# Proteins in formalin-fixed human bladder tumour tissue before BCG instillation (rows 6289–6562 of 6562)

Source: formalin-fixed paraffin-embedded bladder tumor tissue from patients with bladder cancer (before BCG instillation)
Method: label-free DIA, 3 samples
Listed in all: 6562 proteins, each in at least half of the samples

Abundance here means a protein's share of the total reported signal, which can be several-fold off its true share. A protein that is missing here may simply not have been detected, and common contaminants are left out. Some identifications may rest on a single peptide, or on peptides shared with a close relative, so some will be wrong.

| rank | gene name | protein | share (ppm) |
| --- | --- | --- | --- |
| 6289 | ZMYND8 | MYND-type zinc finger-containing chromatin reader ZMYND8 | 2.9 |
| 6290 | SYNJ2 | Synaptojanin-2 | 2.9 |
| 6291 | MYCBP2 | E3 ubiquitin-protein ligase MYCBP2 | 2.9 |
| 6292 | RBBP6 | E3 ubiquitin-protein ligase RBBP6 | 2.8 |
| 6293 | TJAP1 | Tight junction-associated protein 1 | 2.8 |
| 6294 | ZNF330 | Zinc finger protein 330 | 2.8 |
| 6295 | KIF1C | Kinesin-like protein KIF1C | 2.8 |
| 6296 | HAL | Histidine ammonia-lyase | 2.8 |
| 6297 | NEBL | Nebulette | 2.8 |
| 6298 | EPHX4 | Epoxide hydrolase 4 | 2.8 |
| 6299 | AADAC | Arylacetamide deacetylase | 2.8 |
| 6300 | SLC25A35 | Solute carrier family 25 member 35 | 2.8 |
| 6301 | EMILIN2 | EMILIN-2 | 2.8 |
| 6302 | NCOA2 | Nuclear receptor coactivator 2 | 2.8 |
| 6303 | ATE1 | Arginyl-tRNA--protein transferase 1 | 2.8 |
| 6304 | TIFA | TRAF-interacting protein with FHA domain-containing protein A | 2.8 |
| 6305 | RB1 | Retinoblastoma-associated protein | 2.8 |
| 6306 | DNAJC5 | DnaJ homolog subfamily C member 5 | 2.7 |
| 6307 | GCC2 | GRIP and coiled-coil domain-containing protein 2 | 2.7 |
| 6308 | IRAG1 | Inositol 1,4,5-triphosphate receptor associated 1 | 2.7 |
| 6309 | TRAPPC13 | Trafficking protein particle complex subunit 13 | 2.7 |
| 6310 | SGCB | Beta-sarcoglycan | 2.7 |
| 6311 | RDH12 | Retinol dehydrogenase 12 | 2.7 |
| 6312 | RNASE4 | Ribonuclease 4 | 2.7 |
| 6313 | APTX | Aprataxin | 2.7 |
| 6314 | OSGEPL1 | tRNA N6-adenosine threonylcarbamoyltransferase, mitochondrial | 2.7 |
| 6315 | TARBP1 | tRNA (guanosine(18)-2'-O)-methyltransferase TARBP1 | 2.7 |
| 6316 | WNK2 | Serine/threonine-protein kinase WNK2 | 2.7 |
| 6317 | TADA2B | Transcriptional adapter 2-beta | 2.7 |
| 6318 | TDRP | Testis development-related protein | 2.7 |
| 6319 | ERCC2 | General transcription and DNA repair factor IIH helicase subunit XPD | 2.7 |
| 6320 | RANGRF | Ran guanine nucleotide release factor | 2.7 |
| 6321 | CNTN1 | Contactin-1 | 2.7 |
| 6322 | AURKB | Aurora kinase B | 2.7 |
| 6323 | SLC36A1 | Proton-coupled amino acid transporter 1 | 2.6 |
| 6324 | HBZ | Hemoglobin subunit zeta | 2.6 |
| 6325 | WNT2B | Protein Wnt-2b | 2.6 |
| 6326 | ADA2 | Adenosine deaminase 2 | 2.6 |
| 6327 | YTHDF1 | YTH domain-containing family protein 1 | 2.6 |
| 6328 | USP3 | Ubiquitin carboxyl-terminal hydrolase 3 | 2.6 |
| 6329 | COL8A1 | Collagen alpha-1(VIII) chain | 2.6 |
| 6330 | TUT1 | Speckle targeted PIP5K1A-regulated poly(A) polymerase | 2.6 |
| 6331 | ECT2 | Protein ECT2 | 2.6 |
| 6332 | TPPP | Tubulin polymerization-promoting protein | 2.6 |
| 6333 | WDR46 | WD repeat-containing protein 46 | 2.6 |
| 6334 | MBLAC2 | Acyl-coenzyme A thioesterase MBLAC2 | 2.6 |
| 6335 | HBM | Hemoglobin subunit mu | 2.5 |
| 6336 | CBLL1 | E3 ubiquitin-protein ligase Hakai | 2.5 |
| 6337 | CCNQ | Cyclin-Q | 2.5 |
| 6338 | HOXA13 | Homeobox protein Hox-A13 | 2.5 |
| 6339 | SMIM1 | Small integral membrane protein 1 | 2.5 |
| 6340 | LAMC2 | Laminin subunit gamma-2 | 2.5 |
| 6341 | MFSD5 | Molybdate-anion transporter | 2.5 |
| 6342 | MRPL30 | Large ribosomal subunit protein uL30m | 2.5 |
| 6343 | ZNFX1 | NFX1-type zinc finger-containing protein 1 | 2.5 |
| 6344 | KDM4B | Lysine-specific demethylase 4B | 2.5 |
| 6345 | FAS | Tumor necrosis factor receptor superfamily member 6 | 2.5 |
| 6346 | FEZ2 | Fasciculation and elongation protein zeta-2 | 2.5 |
| 6347 | ZBTB7B | Zinc finger and BTB domain-containing protein 7B | 2.4 |
| 6348 | PHC1 | Polyhomeotic-like protein 1 | 2.4 |
| 6349 | RNASE7 | Ribonuclease 7 | 2.4 |
| 6350 | CUL7 | Cullin-7 | 2.4 |
| 6351 | SEMG1 | Semenogelin-1 | 2.4 |
| 6352 | RNASE1 | Ribonuclease pancreatic | 2.4 |
| 6353 | IGHV3-64 | Immunoglobulin heavy variable 3-64 | 2.4 |
| 6354 | MT2A/MT1G/MT1X | Metallothionein-2 | 2.4 |
| 6355 | ATP7A | Copper-transporting ATPase 1 | 2.4 |
| 6356 | IFT56 | Intraflagellar transport protein 56 | 2.4 |
| 6357 | TRPC4AP | Short transient receptor potential channel 4-associated protein | 2.4 |
| 6358 | EPSTI1 | Epithelial-stromal interaction protein 1 | 2.4 |
| 6359 | CEP170 | Centrosomal protein of 170 kDa | 2.4 |
| 6360 | ZNF830 | Zinc finger protein 830 | 2.4 |
| 6361 | RAB42 | Ras-related protein Rab-42 | 2.4 |
| 6362 | TFAP2A/TFAP2E/TFAP2B | Transcription factor AP-2-alpha | 2.4 |
| 6363 | PANK2 | Pantothenate kinase 2, mitochondrial | 2.3 |
| 6364 | ETV3 | ETS translocation variant 3 | 2.3 |
| 6365 | MSR1 | Macrophage scavenger receptor types I and II | 2.3 |
| 6366 | ALDH3A1 | Aldehyde dehydrogenase, dimeric NADP-preferring | 2.3 |
| 6367 | ERCC1 | DNA excision repair protein ERCC-1 | 2.3 |
| 6368 | EMID1 | EMI domain-containing protein 1 | 2.3 |
| 6369 | NT5C3B | 7-methylguanosine phosphate-specific 5'-nucleotidase | 2.3 |
| 6370 | PXYLP1 | 2-phosphoxylose phosphatase 1 | 2.3 |
| 6371 | UQCC4 | Ubiquinol-cytochrome c reductase complex assembly factor 4 | 2.3 |
| 6372 | KMT2A | Histone-lysine N-methyltransferase 2A | 2.3 |
| 6373 | KDM3A | Lysine-specific demethylase 3A | 2.3 |
| 6374 | LMBRD1 | Lysosomal cobalamin transport escort protein LMBD1 | 2.3 |
| 6375 | MCUR1 | Mitochondrial calcium uniporter regulator 1 | 2.3 |
| 6376 | BLOC1S5 | Biogenesis of lysosome-related organelles complex 1 subunit 5 | 2.3 |
| 6377 | PEX26 | Peroxisome assembly protein 26 | 2.3 |
| 6378 | IRF7 | Interferon regulatory factor 7 | 2.3 |
| 6379 | KIF2C | Kinesin-like protein KIF2C | 2.3 |
| 6380 | AMIGO2 | Amphoterin-induced protein 2 | 2.3 |
| 6381 | ARHGEF40 | Rho guanine nucleotide exchange factor 40 | 2.2 |
| 6382 | ITSN1 | Intersectin-1 | 2.2 |
| 6383 | MBD4 | Methyl-CpG-binding domain protein 4 | 2.2 |
| 6384 | AGMAT | Guanidino acid hydrolase, mitochondrial | 2.2 |
| 6385 | PAK1IP1 | p21-activated protein kinase-interacting protein 1 | 2.2 |
| 6386 | MFSD9 | Major facilitator superfamily domain-containing protein 9 | 2.2 |
| 6387 | INPPL1 | Phosphatidylinositol 3,4,5-trisphosphate 5-phosphatase 2 | 2.2 |
| 6388 | TCEA3 | Transcription elongation factor A protein 3 | 2.2 |
| 6389 | SMIM12 | Small integral membrane protein 12 | 2.2 |
| 6390 | H3-4 | Histone H3.1t | 2.2 |
| 6391 | SLC38A5 | Sodium-coupled neutral amino acid transporter 5 | 2.2 |
| 6392 | CMC4 | Cx9C motif-containing protein 4 | 2.2 |
| 6393 | CERS3 | Ceramide synthase 3 | 2.2 |
| 6394 | NOTCH3 | Neurogenic locus notch homolog protein 3 | 2.2 |
| 6395 | TMEM168 | Transmembrane protein 168 | 2.1 |
| 6396 | PPP1R1B | Protein phosphatase 1 regulatory subunit 1B | 2.1 |
| 6397 | ZCCHC3 | Zinc finger CCHC domain-containing protein 3 | 2.1 |
| 6398 | SP3 | Transcription factor Sp3 | 2.1 |
| 6399 | VPS39 | Vam6/Vps39-like protein | 2.1 |
| 6400 | APOL3 | Apolipoprotein L3 | 2.1 |
| 6401 | TM4SF1 | Transmembrane 4 L6 family member 1 | 2.1 |
| 6402 | RBKS | Ribokinase | 2.1 |
| 6403 | SDHAF2 | Succinate dehydrogenase assembly factor 2, mitochondrial | 2.1 |
| 6404 | TACC3 | Transforming acidic coiled-coil-containing protein 3 | 2.1 |
| 6405 | ACAN | Aggrecan core protein | 2.1 |
| 6406 | PERP | p53 apoptosis effector related to PMP-22 | 2 |
| 6407 | CHM | Rab proteins geranylgeranyltransferase component A 1 | 2 |
| 6408 | KDM5C | Lysine-specific demethylase 5C | 2 |
| 6409 | THBS4/COMP | Thrombospondin-4 | 2 |
| 6410 | THEM4 | Acyl-coenzyme A thioesterase THEM4 | 2 |
| 6411 | LMTK3 | Serine/threonine-protein kinase LMTK3 | 2 |
| 6412 | ZFP36L1 | mRNA decay activator protein ZFP36L1 | 2 |
| 6413 | CD300A | CMRF35-like molecule 8 | 2 |
| 6414 | FBXL15 | F-box/LRR-repeat protein 15 | 2 |
| 6415 | PKP2 | Plakophilin-2 | 2 |
| 6416 | NCOR1 | Nuclear receptor corepressor 1 | 2 |
| 6417 | REXO4 | RNA exonuclease 4 | 2 |
| 6418 | CENPX | Centromere protein X | 2 |
| 6419 | PIK3IP1 | Phosphoinositide-3-kinase-interacting protein 1 | 1.9 |
| 6420 | VCF1 | Protein VCF1 | 1.9 |
| 6421 | BMP3 | Bone morphogenetic protein 3 | 1.9 |
| 6422 | SLC25A17 | Peroxisomal membrane protein PMP34 | 1.9 |
| 6423 | HEATR6 | HEAT repeat-containing protein 6 | 1.9 |
| 6424 | SIPA1 | Signal-induced proliferation-associated protein 1 | 1.9 |
| 6425 | CDC34 | Ubiquitin-conjugating enzyme E2 R1 | 1.9 |
| 6426 | NUDT12 | NAD-capped RNA hydrolase NUDT12 | 1.9 |
| 6427 | FKBP7 | Peptidyl-prolyl cis-trans isomerase FKBP7 | 1.8 |
| 6428 | KIFC1 | Kinesin-like protein KIFC1 | 1.8 |
| 6429 | TUSC1 | Tumor suppressor candidate gene 1 protein | 1.8 |
| 6430 | MED8 | Mediator of RNA polymerase II transcription subunit 8 | 1.8 |
| 6431 | UTP11 | Probable U3 small nucleolar RNA-associated protein 11 | 1.8 |
| 6432 | CARD16 | Caspase recruitment domain-containing protein 16 | 1.8 |
| 6433 | SHROOM1 | Protein Shroom1 | 1.8 |
| 6434 | IGF2BP2 | Insulin-like growth factor 2 mRNA-binding protein 2 | 1.8 |
| 6435 | CYP2C9/CYP2C19 | Cytochrome P450 2C9 | 1.7 |
| 6436 | STIM2 | Stromal interaction molecule 2 | 1.7 |
| 6437 | CPS1 | Carbamoyl-phosphate synthase [ammonia], mitochondrial | 1.7 |
| 6438 | NGDN | Neuroguidin | 1.7 |
| 6439 | ZNG1F/ZNG1C/ZNG1E/… | Zinc-regulated GTPase metalloprotein activator 1F | 1.7 |
| 6440 | PDE3A | cGMP-inhibited 3',5'-cyclic phosphodiesterase 3A | 1.7 |
| 6441 | FAM83A | Protein FAM83A | 1.7 |
| 6442 | NME4 | Nucleoside diphosphate kinase, mitochondrial | 1.6 |
| 6443 | IFFO2 | Intermediate filament family orphan 2 | 1.6 |
| 6444 | PANX1 | Pannexin-1 | 1.6 |
| 6445 | WDR47 | WD repeat-containing protein 47 | 1.6 |
| 6446 | MAP4K2 | Mitogen-activated protein kinase kinase kinase kinase 2 | 1.6 |
| 6447 | LAMC3 | Laminin subunit gamma-3 | 1.6 |
| 6448 | ZMYM2 | Zinc finger MYM-type protein 2 | 1.6 |
| 6449 | NRIP2 | Nuclear receptor-interacting protein 2 | 1.6 |
| 6450 | STK17B | Serine/threonine-protein kinase 17B | 1.5 |
| 6451 | KLK9 | Kallikrein-9 | 1.5 |
| 6452 | CLDND1 | Claudin domain-containing protein 1 | 1.5 |
| 6453 | TMEM120A | Transmembrane protein 120A | 1.5 |
| 6454 | IFNGR1 | Interferon gamma receptor 1 | 1.5 |
| 6455 | SCUBE2 | Signal peptide, CUB and EGF-like domain-containing protein 2 | 1.5 |
| 6456 | TMUB2 | Transmembrane and ubiquitin-like domain-containing protein 2 | 1.5 |
| 6457 | CASC3 | Protein CASC3 | 1.4 |
| 6458 | PRSS57 | Serine protease 57 | 1.4 |
| 6459 | HSP90B2P | Putative endoplasmin-like protein | 1.4 |
| 6460 | TNIP2 | TNFAIP3-interacting protein 2 | 1.4 |
| 6461 | MARVELD3 | MARVEL domain-containing protein 3 | 1.4 |
| 6462 | MSRB3 | Methionine-R-sulfoxide reductase B3 | 1.3 |
| 6463 | IFT74 | Intraflagellar transport protein 74 homolog | 1.3 |
| 6464 | INSR | Insulin receptor | 1.3 |
| 6465 | DCLK2 | Serine/threonine-protein kinase DCLK2 | 1.3 |
| 6466 | SMG1 | Serine/threonine-protein kinase SMG1 | 1.3 |
| 6467 | PARS2 | Probable proline--tRNA ligase, mitochondrial | 1.3 |
| 6468 | PI3 | Elafin | 1.3 |
| 6469 | MEA1 | Male-enhanced antigen 1 | 1.3 |
| 6470 | SKAP1 | Src kinase-associated phosphoprotein 1 | 1.3 |
| 6471 | HMGN2 | Non-histone chromosomal protein HMG-17 | 1.3 |
| 6472 | LPAR2 | Lysophosphatidic acid receptor 2 | 1.3 |
| 6473 | SP6 | Transcription factor Sp6 | 1.3 |
| 6474 | DSN1 | Kinetochore-associated protein DSN1 homolog | 1.2 |
| 6475 | IGLV2-23 | Immunoglobulin lambda variable 2-23 | 1.2 |
| 6476 | CHST2 | Carbohydrate sulfotransferase 2 | 1.2 |
| 6477 | SMAD3 | Mothers against decapentaplegic homolog 3 | 1.2 |
| 6478 | MFSD8 | Major facilitator superfamily domain-containing protein 8 | 1.2 |
| 6479 | SMPD2 | Sphingomyelin phosphodiesterase 2 | 1.2 |
| 6480 | SYT8 | Synaptotagmin-8 | 1.2 |
| 6481 | ZMIZ1 | Zinc finger MIZ domain-containing protein 1 | 1.2 |
| 6482 | KAT5 | Histone acetyltransferase KAT5 | 1.2 |
| 6483 | PHACTR2 | Phosphatase and actin regulator 2 | 1.2 |
| 6484 | IDS | Iduronate 2-sulfatase | 1.2 |
| 6485 | SLC16A7 | Monocarboxylate transporter 2 | 1.2 |
| 6486 | DDX51 | ATP-dependent RNA helicase DDX51 | 1.1 |
| 6487 | ZMYND11 | Zinc finger MYND domain-containing protein 11 | 1.1 |
| 6488 | ARHGEF9/SPATA13/ARHGEF4 | Rho guanine nucleotide exchange factor 9 | 1.1 |
| 6489 | LY6G6C | Lymphocyte antigen 6 complex locus protein G6c | 1.1 |
| 6490 | TREX2 | Three prime repair exonuclease 2 | 1.1 |
| 6491 | SPOUT1 | 28S rRNA (uridine-N(3))-methyltransferase | 1.1 |
| 6492 | TNIK | TRAF2 and NCK-interacting protein kinase | 1.1 |
| 6493 | STON2 | Stonin-2 | 1.1 |
| 6494 | NOTCH2 | Neurogenic locus notch homolog protein 2 | 1.1 |
| 6495 | REPIN1 | DNA-binding protein REPIN1 | 1.1 |
| 6496 | ANKRD54 | Ankyrin repeat domain-containing protein 54 | 1.1 |
| 6497 | DROSHA | Ribonuclease 3 | 1.1 |
| 6498 | SERPINB10 | Serpin B10 | 1.1 |
| 6499 | POLR3E | DNA-directed RNA polymerase III subunit RPC5 | 1.1 |
| 6500 | COX17 | Cytochrome c oxidase copper chaperone | 1.1 |
| 6501 | SNUPN | Snurportin-1 | 1.1 |
| 6502 | COL17A1 | Collagen alpha-1(XVII) chain | 1 |
| 6503 | SCD | Stearoyl-CoA desaturase | 1 |
| 6504 | DMKN | Dermokine | 1 |
| 6505 | PPP1R11 | E3 ubiquitin-protein ligase PPP1R11 | 1 |
| 6506 | MUSTN1 | Musculoskeletal embryonic nuclear protein 1 | 1 |
| 6507 | PREX1 | Phosphatidylinositol 3,4,5-trisphosphate-dependent Rac exchanger 1 protein | 1 |
| 6508 | GPATCH2 | G patch domain-containing protein 2 | 0.98 |
| 6509 | TMEM45A | Transmembrane protein 45A | 0.95 |
| 6510 | CRB3 | Protein crumbs homolog 3 | 0.93 |
| 6511 | C11orf52 | Uncharacterized protein C11orf52 | 0.92 |
| 6512 | RFFL | E3 ubiquitin-protein ligase rififylin | 0.91 |
| 6513 | PMS2P11 | Putative postmeiotic segregation increased 2-like protein 11 | 0.91 |
| 6514 | PTN | Pleiotrophin | 0.89 |
| 6515 | EMP2 | Epithelial membrane protein 2 | 0.89 |
| 6516 | TRAF6 | TNF receptor-associated factor 6 | 0.87 |
| 6517 | ZNF511 | Zinc finger protein 511 | 0.87 |
| 6518 | TRAF3IP3 | TRAF3-interacting JNK-activating modulator | 0.87 |
| 6519 | NF1 | Neurofibromin | 0.86 |
| 6520 | ZFP36L2 | mRNA decay activator protein ZFP36L2 | 0.86 |
| 6521 | BBC3 | Bcl-2-binding component 3, isoforms 1/2 | 0.84 |
| 6522 | VSNL1 | Visinin-like protein 1 | 0.83 |
| 6523 | CBX7 | Chromobox protein homolog 7 | 0.81 |
| 6524 | ZNF687 | Zinc finger protein 687 | 0.81 |
| 6525 | IGHE | Immunoglobulin heavy constant epsilon | 0.81 |
| 6526 | UBR2 | E3 ubiquitin-protein ligase UBR2 | 0.8 |
| 6527 | DVL2/DVL3 | Segment polarity protein dishevelled homolog DVL-2 | 0.77 |
| 6528 | RASA2 | Ras GTPase-activating protein 2 | 0.77 |
| 6529 | DUS3L | tRNA-dihydrouridine(47) synthase [NAD(P)(+)]-like | 0.76 |
| 6530 | BPTF | Nucleosome-remodeling factor subunit BPTF | 0.75 |
| 6531 | EIF4EBP2 | Eukaryotic translation initiation factor 4E-binding protein 2 | 0.75 |
| 6532 | PLAU | Urokinase-type plasminogen activator | 0.75 |
| 6533 | ZNF579 | Zinc finger protein 579 | 0.72 |
| 6534 | AFAP1L2 | Actin filament-associated protein 1-like 2 | 0.72 |
| 6535 | KLK11 | Kallikrein-11 | 0.72 |
| 6536 | HEPHL1 | Ferroxidase HEPHL1 | 0.7 |
| 6537 | CXCL17 | C-X-C motif chemokine 17 | 0.69 |
| 6538 | CYP4F11 | Cytochrome P450 4F11 | 0.67 |
| 6539 | FAP | Prolyl endopeptidase FAP | 0.67 |
| 6540 | FADS2 | Acyl-CoA 6-desaturase | 0.66 |
| 6541 | TACC2 | Transforming acidic coiled-coil-containing protein 2 | 0.65 |
| 6542 | PLAAT3 | Phospholipase A and acyltransferase 3 | 0.65 |
| 6543 | SLC66A2 | Solute carrier family 66 member 2 | 0.64 |
| 6544 | PRR9 | Proline-rich protein 9 | 0.63 |
| 6545 | CDKN2B | Cyclin-dependent kinase 4 inhibitor B | 0.57 |
| 6546 | CD2 | T-cell surface antigen CD2 | 0.54 |
| 6547 | DDX19B | ATP-dependent RNA helicase DDX19B | 0.49 |
| 6548 | IGFBP2 | Insulin-like growth factor-binding protein 2 | 0.49 |
| 6549 | UBA52 | Ubiquitin-ribosomal protein eL40 fusion protein | 0.49 |
| 6550 | GPR107 | Protein GPR107 | 0.47 |
| 6551 | THG1L | Probable tRNA(His) guanylyltransferase | 0.42 |
| 6552 | CIR1 | Corepressor interacting with RBPJ 1 | 0.42 |
| 6553 | IL36RN | Interleukin-36 receptor antagonist protein | 0.4 |
| 6554 | CPNE8 | Copine-8 | 0.35 |
| 6555 | SNAP25 | Synaptosomal-associated protein 25 | 0.31 |
| 6556 | SOX11 | Transcription factor SOX-11 | 0.29 |
| 6557 | ST7 | Suppressor of tumorigenicity 7 protein | 0.26 |
| 6558 | ZBP1 | Z-DNA-binding protein 1 | 0.24 |
| 6559 | PLEK2 | Pleckstrin-2 | 0.16 |
| 6560 | INIP | SOSS complex subunit C | 0.15 |
| 6561 | PSG1/PSG9/PSG6/… | Pregnancy-specific beta-1-glycoprotein 1 | 0.099 |
| 6562 | METTL15 | 12S rRNA N(4)-cytidine methyltransferase METTL15 | 0.093 |